**BOS complex subunit TMEM147 (PF3D7_1007000), Plasmodium falciparum**

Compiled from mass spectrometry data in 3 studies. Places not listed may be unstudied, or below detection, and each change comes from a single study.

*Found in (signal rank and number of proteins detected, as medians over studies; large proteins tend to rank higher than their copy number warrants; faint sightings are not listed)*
* gametocytes: rank 1600 of 4300 (1 study)
* cultured cells: rank 2200 of 3800 (2 studies, 1800 to 2600)
* asexual blood stage (Plasmodium falciparum with Homo sapiens): rank 3700 of 5900 (1 study)